# Homo sapiens Cysteine desulfurase (NFS1) [Q9Y697] (entries 1 to 244 of 732)

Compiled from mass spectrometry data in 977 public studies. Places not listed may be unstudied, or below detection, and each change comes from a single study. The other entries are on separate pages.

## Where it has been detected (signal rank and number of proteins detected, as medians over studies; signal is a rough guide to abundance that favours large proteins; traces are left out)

OCI cells: no. 280 of 2900 (1 study)
occipital artery: no. 580 of 4200 (1 study)
temporal artery: no. 610 of 4200 (1 study)
right atrium: no. 760 of 5200 (2 studies, 650 to 870)
interventricular septum: no. 780 of 5400 (1 study)
Huh7 cells (Homo sapiens with MERS coronavirus): no. 880 of 6900 (1 study)
prefrontal cortex: no. 820 of 4900 (2 studies, 800 to 830)
left atrium: no. 870 of 5300 (1 study)
left ventricle: no. 920 of 5000 (5 studies, 650 to 1100)
perirhinal cortex: no. 920 of 4900 (1 study)
valve interstitial cells: no. 1200 of 7600 (1 study)
sensorimotor cortex: no. 790 of 3200 (1 study)
lung endothelial cells: no. 1300 of 8500 (1 study)
kidney endothelial cells: no. 1300 of 8500 (1 study)
heart left ventricle: no. 780 of 3100 (5 studies, 590 to 1400)
aortic endothelial cells: no. 1300 of 8600 (1 study)
cultured adipocytes: no. 1100 of 6000 (1 study)
brain endothelial cells: no. 1300 of 8500 (1 study)
DKFZ-BT40 cells: no. 1100 of 5600 (1 study)
kidney tubules: no. 1000 of 5000 (1 study)
HaCaT cells (Homo sapiens with Human alphaherpesvirus 1): no. 1100 of 5800 (1 study)
blood outgrowth endothelial cells: no. 1400 of 8300 (1 study)
middle temporal gyrus: no. 870 of 3200 (1 study)
Huh7 cells (Homo sapiens with SARS coronavirus): no. 1200 of 6500 (1 study)
N/TERT-1 keratinocytes: no. 1300 of 6900 (1 study)
sperm: no. 890 of 3300 (8 studies, middle half 740 to 1200)
brain parenchyma: no. 370 of 570 (1 study)
pheochromocytoma cells: no. 940 of 3600 (1 study)
KMS-34 cells: no. 1100 of 4700 (1 study)
EBC-1 cells: no. 1100 of 5000 (2 studies, 440 to 1800)
SK-MEL-28 cells: no. 1300 of 7000 (2 studies)
choroid plexus organoids: no. 1300 of 6300 (1 study)
cervical squamous cell carcinoma cells: no. 1300 of 6300 (1 study)
cardiac endothelial cells: no. 1500 of 8400 (1 study)
liver endothelial cells: no. 1500 of 8400 (1 study)
entorhinal cortex: no. 1100 of 4800 (1 study)
iPSC-derived astrocytes: no. 1300 of 6800 (4 studies, 1000 to 2200)
myospheres: no. 800 of 2500 (1 study)
proximal tubular epithelial cells: no. 1300 of 6400 (1 study)
frontal cortex: no. 1000 of 3900 (4 studies, 810 to 1500)
KM12SM cells: no. 1400 of 6700 (1 study)
NCI-H23 cells: no. 1200 of 5400 (2 studies, 940 to 1500)
left ventricle myocardium: no. 880 of 2700 (2 studies, 860 to 890)
MD55A3 cells: no. 1500 of 7700 (1 study)
temporal cortex: no. 1200 of 4800 (2 studies, 1000 to 1300)
retinal pigment epithelium: no. 1400 of 7100 (1 study)
VL-17A cells: no. 1300 of 6100 (1 study)
KM12C cells: no. 1400 of 6800 (1 study)
OMM2.3 cells: no. 980 of 3300 (1 study)
CA1 region of hippocampus: no. 1300 of 5300 (1 study)
white matter: no. 1200 of 4700 (2 studies, 990 to 1400)
colorectal cancer organoids: no. 1400 of 6200 (3 studies, 1200 to 2600)
cerebral cortex: no. 1300 of 5500 (5 studies, 740 to 1500)
DKFZ-BT66 cells: no. 1300 of 5700 (1 study)
motor cortex: no. 970 of 3000 (1 study)
induced hepatocytes: no. 1300 of 5900 (1 study)
Caco-2 cells: no. 1200 of 4900 (6 studies, 910 to 1500)
right ventricle myocardium: no. 910 of 2600 (1 study)
A431 cells: no. 1600 of 7900 (3 studies, 1500 to 2600)
cardiac organoids: no. 1300 of 5000 (2 studies, 400 to 2100)
2-cell embryo: no. 1400 of 6100 (1 study)
myocardium: no. 960 of 2800 (1 study)
OECM-1 cells: no. 1500 of 6700 (1 study)
UPMM3 cells: no. 1000 of 3200 (1 study)
skin tumor: no. 1500 of 6500 (1 study)
hippocampus: no. 1200 of 4100 (4 studies, 760 to 1300)
oocytes: no. 800 of 1900 (1 study)
substantia nigra: no. 1300 of 5000 (2 studies, 1100 to 1500)
SW1463 cells: no. 1700 of 8600 (1 study)
C3A cells: no. 1100 of 3400 (1 study)
CuFi-5 cells: no. 1100 of 3700 (1 study)
right atrial appendage: no. 1200 of 3900 (1 study)
heart: no. 1100 of 3500 (4 studies, 860 to 1700)
HepaRG cells: no. 890 of 2200 (2 studies, 590 to 1200)
NALM-6 cells: no. 1700 of 8100 (1 study)
germinal vesicle oocytes: no. 1500 of 6000 (1 study)
mammary epithelial and breast cancer cell lines: no. 1300 of 4300 (1 study)
Caco-2 cells (Homo sapiens with Severe acute respiratory syndrome coronavirus 2): no. 1400 of 5100 (4 studies, 1300 to 1600)
lymphoma cell lines: no. 1900 of 9100 (1 study)
HEK293T cells (Homo sapiens with Severe acute respiratory syndrome coronavirus 2): no. 1400 of 5200 (1 study)
KYSE-270 cells: no. 1800 of 8300 (1 study)
premotor cortex: no. 1200 of 3700 (1 study)
LX-2 cells: no. 1700 of 7300 (2 studies, 990 to 2400)
HMC3 cells: no. 1800 of 8100 (2 studies, 1700 to 1800)
urothelial tumoroids: no. 1200 of 3800 (1 study)
fibroblasts (Homo sapiens with Human betaherpesvirus 5): no. 1700 of 6900 (1 study)
HCCLM3 cells: no. 1600 of 5800 (1 study)
ML-2 cells: no. 1600 of 5800 (1 study)
U-87 MG cells: no. 1800 of 7400 (3 studies, 1700 to 2400)
LS1034 cells: no. 1800 of 7900 (1 study)
blastocyst: no. 1600 of 5800 (1 study)
HBLAK cells: no. 1000 of 2400 (1 study)
Huh7 cells (Homo sapiens with Severe acute respiratory syndrome coronavirus 2): no. 1600 of 5900 (2 studies, 1500 to 1700)
amygdala: no. 870 of 1700 (1 study)
HEL cells: no. 1600 of 5500 (1 study)
adrenal gland: no. 1700 of 6300 (3 studies, 1100 to 2600)
MDA-MB-435 cells: no. 960 of 2000 (1 study)
PLB-985 cells: no. 1700 of 5900 (1 study)
granulosa cells: no. 1400 of 4000 (4 studies, 1200 to 3700)
SD-1 cells: no. 1600 of 5700 (1 study)
Calu-3 cells: no. 1900 of 7400 (2 studies, 1300 to 2500)
cholangiocytes: no. 1900 of 7500 (1 study)
EA.hy926 cells: no. 1900 of 7900 (2 studies, 1600 to 2300)
RPMI-8226 cells: no. 1500 of 4900 (3 studies, 850 to 2300)
NCI-H1975 cells: no. 1600 of 5500 (2 studies, 1500 to 1700)
SNU-423 cells: no. 1800 of 6600 (1 study)
293T cells (Homo sapiens with Severe acute respiratory syndrome coronavirus 2): no. 1900 of 7600 (1 study)
293T cells: no. 1900 of 7600 (1 study)
HepG2 cells: no. 1700 of 5800 (21 studies, middle half 1100 to 2100)
T24 cells: no. 1800 of 6400 (2 studies, 1700 to 1900)
MFM223 and MDA-MB-231 cells: no. 1900 of 6900 (1 study)
MCF7 and T47D cells: no. 1900 of 7400 (1 study)
HSC-6 cells: no. 1300 of 3200 (1 study)
HepAD38 cells: no. 1500 of 4400 (1 study)
memory T cells: no. 1700 of 5500 (1 study)
OV231 cells: no. 1900 of 7200 (1 study)
Purkinje cells: no. 1300 of 3400 (1 study)
adipocytes: no. 1400 of 3700 (2 studies, 1100 to 1700)
RD cells: no. 2000 of 7700 (2 studies, 1700 to 2400)
SW480 cells: no. 1900 of 6700 (8 studies, middle half 1700 to 2500)
PC-3 cells: no. 1900 of 6400 (9 studies, middle half 1800 to 2000)
SET-2 cells: no. 1800 of 5900 (1 study)
naive T cells: no. 1700 of 5400 (1 study)
SK-MEL-147 cells: no. 2100 of 8000 (1 study)
limbal epithelial stem cells: no. 1500 of 4100 (1 study)
HEL92.1.7 cells: no. 1800 of 5800 (1 study)
dorsolateral prefrontal cortex: no. 1300 of 2800 (1 study)
OMM2.5 cells: no. 1400 of 3400 (1 study)
ovarian clear cell carcinoma cells: no. 1900 of 6100 (1 study)
Huh7 cells: no. 2000 of 7400 (9 studies, middle half 1400 to 2500)
QH cells: no. 1400 of 3500 (1 study)
kidney: no. 1400 of 3600 (6 studies, 1000 to 2300)
cardiac microtissues: no. 1300 of 2800 (1 study)
kidney tubulointerstitium: no. 2000 of 6800 (1 study)
kidney cortex: no. 1600 of 4600 (2 studies, 1500 to 1700)
PL-21 cells: no. 1800 of 5700 (1 study)
TT cells: no. 2200 of 8100 (1 study)
patient-derived tumoroids: no. 2000 of 6600 (1 study)
A549 cells (Homo sapiens with Human adenovirus C serotype 5): no. 1800 of 5600 (1 study)
iPSC-derived dopaminergic neurons: no. 2300 of 8800 (1 study)
fibroblasts (Homo sapiens with human cytomegalovirus): no. 2000 of 6600 (1 study)
testis: no. 1800 of 5700 (1 study)
hippocampal graft (Homo sapiens with Mus musculus): no. 2100 of 7600 (1 study)
prostate cancer cells: no. 2100 of 7100 (3 studies, 1300 to 2700)
LNCaP cells: no. 1900 of 6000 (7 studies, 1600 to 3400)
soleus muscle: no. 1700 of 4700 (2 studies)
brain: no. 1700 of 4700 (5 studies, 860 to 1900)
H441 cells: no. 2200 of 7600 (3 studies, 1200 to 3100)
adrenal medulla: no. 1200 of 2400 (1 study)
high-grade glioma: no. 1700 of 4600 (1 study)
NCI-H2030 cells: no. 1900 of 5600 (2 studies, 1800 to 2000)
1321N1 cells: no. 2600 of 11000 (1 study)
naive pluripotent stem cells: no. 1700 of 4300 (1 study)
temporal lobe: no. 1500 of 3800 (1 study)
parietal cortex: no. 1500 of 3700 (1 study)
iPSC-derived astrocytes (Homo sapiens with JC polyomavirus): no. 2200 of 7600 (1 study)
GSC456 glioblastoma stem cells: no. 2100 of 7000 (1 study)
SW620 cells: no. 2100 of 6700 (4 studies, 1500 to 3000)
pericytes: no. 2100 of 6500 (1 study)
intestine: no. 1300 of 2600 (1 study)
MCF10A cells: no. 2000 of 6300 (7 studies, 370 to 3100)
PEO1 cells: no. 2000 of 6300 (1 study)
iPS cells: no. 2200 of 7100 (2 studies, 2000 to 2300)
BLM cells: no. 2200 of 7700 (1 study)
LS180 cells: no. 2700 of 11000 (1 study)
brainstem: no. 1600 of 4000 (1 study)
OVSAHO cells: no. 1800 of 5000 (1 study)
OVCAR-3 cells: no. 2400 of 8700 (2 studies, 2200 to 2600)
craniopharyngioma: no. 1500 of 3600 (1 study)
CD4+CCR6+ T cells: no. 1800 of 5000 (1 study)
glioblastoma stem cells: no. 1400 of 2900 (2 studies)
451Lu cells: no. 1600 of 4000 (1 study)
diffuse intrinsic pontine glioma cells: no. 1300 of 2600 (1 study)
SIG-M5 cells: no. 2000 of 5800 (1 study)
BxPC-3 cells: no. 1500 of 3400 (2 studies)
SK-N-SH cells (Homo sapiens with Severe acute respiratory syndrome coronavirus 2): no. 1800 of 4600 (1 study)
HaCaT cells: no. 2000 of 5800 (5 studies, 1200 to 2500)
T-ALL cells: no. 2300 of 7500 (1 study)
HCC1937 cells: no. 1700 of 4100 (1 study)
HSMM-C3 cells: no. 1700 of 4100 (1 study)
VCaP cells: no. 2100 of 6300 (2 studies, 1800 to 2300)
iPSC-derived retinal pigment epithelium: no. 2300 of 7600 (1 study)
K029A cells: no. 2100 of 6600 (1 study)
skin organoid epidermis: no. 2200 of 7100 (1 study)
thoracic aorta: no. 2200 of 6800 (1 study)
Hs 578T cells: no. 2000 of 5600 (2 studies)
cultured cancer cells: no. 2400 of 8300 (1 study)
bladder cancer cell lines: no. 1800 of 4900 (1 study)
1BR3-hTERT cells: no. 2300 of 7400 (1 study)
HT-29 cells: no. 2200 of 7100 (6 studies, 880 to 3000)
EOL-1 cells: no. 2000 of 5900 (1 study)
myotubes: no. 1900 of 4800 (1 study)
Jurkat cells: no. 2200 of 6500 (14 studies, middle half 1900 to 2700)
SCC-25 cells: no. 1500 of 3300 (1 study)
gastric cancer cell lines: no. 2300 of 7500 (1 study)
skeletal muscle myotubes: no. 1600 of 3400 (2 studies, 1200 to 1900)
BE(2)-C cells: no. 2300 of 7400 (1 study)
SNU-C5 cells (Homo sapiens with Escherichia coli): no. 2600 of 9100 (1 study)
OE33 cells: no. 1800 of 4600 (2 studies, 1700 to 2000)
A549 cells: no. 2200 of 6500 (24 studies, middle half 1800 to 2500)
22Rv1 cells: no. 2000 of 5200 (7 studies, 1400 to 2600)
MOLM-13 cells: no. 1900 of 4800 (4 studies, 1500 to 2100)
H460 cells: no. 2200 of 6500 (1 study)
pericytes (Homo sapiens with Severe acute respiratory syndrome coronavirus 2): no. 2200 of 6500 (1 study)
osteosarcoma cells: no. 2300 of 7100 (1 study)
A549 cells (Homo sapiens with Influenza A virus): no. 2300 of 7100 (4 studies, 1200 to 2900)
cerebellum: no. 1700 of 3700 (5 studies, 980 to 2200)
hepatocytes: no. 1700 of 3800 (6 studies, 1600 to 1800)
SU.86.86 cells: no. 2400 of 7900 (1 study)
urothelial tumor cells: no. 1700 of 3700 (1 study)
AML cells: no. 2100 of 6000 (3 studies, 1900 to 2700)
HFF-1 cells: no. 2000 of 5400 (3 studies, 1800 to 2400)
NB4 cells: no. 1900 of 4900 (2 studies, 1800 to 2000)
HK-2 cells: no. 1900 of 4600 (2 studies, 1600 to 2100)
H4 neuroglioma cells: no. 1600 of 3500 (1 study)
H1299 cells: no. 2300 of 7300 (3 studies, 1600 to 3000)
RKO cells: no. 2100 of 5600 (8 studies, middle half 1800 to 2500)
BT12 cells: no. 1300 of 2400 (1 study)
UPMM2 cells: no. 1500 of 3000 (1 study)
RH36 cells: no. 1800 of 4300 (1 study)
K562 cells: no. 2200 of 6200 (19 studies, middle half 1700 to 2700)
NCI-H660 cells: no. 2700 of 9500 (1 study)
LNCaP AI cells: no. 2300 of 6700 (1 study)
SCC61 cells: no. 1600 of 3300 (1 study)
IMR-90 cells: no. 2400 of 7500 (1 study)
UT-7 cells: no. 2100 of 5900 (1 study)
OCI-AML3 cells: no. 2200 of 6000 (1 study)
D283 Med cells: no. 2700 of 9600 (1 study)
HEK293 Flp-In cells: no. 2600 of 8400 (1 study)
cancer cell lines: no. 2300 of 6900 (2 studies, 1800 to 2800)
glioblastoma primary cells: no. 1600 of 3200 (1 study)
SCaBER cells: no. 2100 of 5400 (1 study)
bronchoalveolar lavage fluid: no. 1900 of 4600 (1 study)
ME-1 cells: no. 2100 of 5800 (1 study)
pericytes (Homo sapiens with Human immunodeficiency virus 1 with Severe acute respiratory syndrome coronavirus 2): no. 2300 of 6500 (1 study)
NCI-H838 cells: no. 1600 of 3100 (1 study)
PNT1A cells: no. 2000 of 5300 (1 study)
HAP1 cells: no. 2400 of 7100 (11 studies, middle half 1900 to 3100)
KG-1a cells: no. 2200 of 6000 (1 study)
Hep3B2.1-7 cells: no. 2300 of 6600 (1 study)
urothelial cells: no. 2500 of 7500 (1 study)
HEK293 cells: no. 2300 of 6500 (40 studies, middle half 1900 to 2800)
iPSC-derived microglia: no. 2300 of 6700 (2 studies, 1800 to 2900)
liver spheroids: no. 2200 of 5900 (1 study)